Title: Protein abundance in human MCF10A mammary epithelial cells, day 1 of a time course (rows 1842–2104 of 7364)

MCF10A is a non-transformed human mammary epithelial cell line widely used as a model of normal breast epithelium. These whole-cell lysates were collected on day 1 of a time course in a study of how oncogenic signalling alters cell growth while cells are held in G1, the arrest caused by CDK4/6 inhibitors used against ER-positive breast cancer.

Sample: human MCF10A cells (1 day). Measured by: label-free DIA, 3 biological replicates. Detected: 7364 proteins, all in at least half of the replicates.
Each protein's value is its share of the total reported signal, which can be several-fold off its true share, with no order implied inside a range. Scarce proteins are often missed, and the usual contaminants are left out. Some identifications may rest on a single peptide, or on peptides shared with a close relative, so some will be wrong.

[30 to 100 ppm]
ABCC1; ACAA1; ACY1; AGFG1; AGRN; AKAP12; ALDH5A1; ALG5; AMPD2; ANGPTL4; AP3S1; ARF6; ARHGAP17; ARHGEF16; ARID1A; ARL8A; ATAD1; ATG3; ATP5MK; BCAR1; BCAT2; C3; CBFB; CDC123; CDC42BPB; CDK11B.
CDK2; CDK4; CHD1L; CHERP; CLPB; CMAS; CNP; COASY; COPS6; COPS8; CPOX; CPSF3; CSNK2A2; CSTF3; CUL5; DCK; DDX20; DDX56; DENR; DERL1; DFFA; DHX36; DHX38; DNAJA3; DNPH1; DPY30.
DRG2; DSG3; DUSP23; EARS2; EIF2B4; EIF4G3; EMC7; ENOPH1; EPB41L2; EPB41L4B; ERAL1; ERMP1; FAM162A; FKBP8; FKBP9; FLOT2; FRYL; GALE; GEMIN4; GFM2; GFPT2; GMFB; GNA11; GNG12; GRB2; GRWD1.
GTF2F2; GYG1; HAT1; HDHD5; HGH1; HGS; HLA-A; HLA-C; HMBS; HNRNPH2; HSPBP1; HTT; IGF2BP3; IK; ITCH; ITPK1; IVL; KDM2A; KIF11; KIFBP; LAMA5; LARP4B; LAS1L; LEMD3; LNPEP; LPP.
LSM5; LSM8; LTN1; LUC7L; LUC7L2; MAN2A1; MAP1S; MAPK3; MAVS; MCMBP; METAP2; MGST2; MIA3; MMS19; MRPL1; MRPL11; MRPL19; MRPL41; MRPL44; MRPL49; MRPS28; MRPS5; NAA25; NCAPG; NCAPH; NDRG1.
NDUFA10; NDUFA8; NDUFB11; NDUFB9; NDUFS8; NEDD4L; NELFB; NF2; NHP2; NOC4L; NOP53; NOSIP; NPLOC4; NSMAF; NUCB2; OSBP; PABPN1; PARP4; PCBD1; PCYOX1; PCYT1A; PDIA5; PDPR; PELP1; PFN2; PGK2.
PICALM; PITHD1; PKN2; PKP2; PLA2G4A; PLEK2; PLP2; PLS1; PLXNB2; POLD1; POLR2E; PPFIBP1; PPIC; PPIH; PPP2R5D; PPP4C; PPP5C; PPP6R1; PRP4K; PRPSAP2; PSMD9; PSME4; PTGES2; PTGES3; PTK7; PTMS.
PTPN12; PTPN23; PTPRF; PWP1; PWP2; PYGM; PYM1; RAB25; RABEP2; RABGAP1L; RAE1; RAVER1; RBM27; RCN2; RELA; RETSAT; RNF213; ROCK2; RPAP3; RPRD1A; RPRD2; RTCA; SCARB1; SCARB2; SELENBP1; SEPTIN8.
SH3BGRL; SH3GLB1; SLC12A2; SLC25A1; SLC25A12; SLC25A22; SLTM; SNAP23; SNX12; SPATS2; SPR; SRPK1; SRRM1; SRSF5; STAM; STUB1; SUMO1; SUPV3L1; SYMPK; TBC1D9B; TBCB; TCEA1; TECR; TIA1; TIAL1; TIMM50.
TLE3; TMCO1; TMX3; TRAPPC3; TRMT1; TRMT6; UBAP2; UBE3C; UBR5; UBTF; UQCR10; UQCRQ; UROD; USP24; USP8; UTP15; UTP18; VAMP2; VAPB; VRK1; WASHC5; WBP11; WDR18; WDR3; WDR75; XDH.
YES1; YLPM1; ZNF638.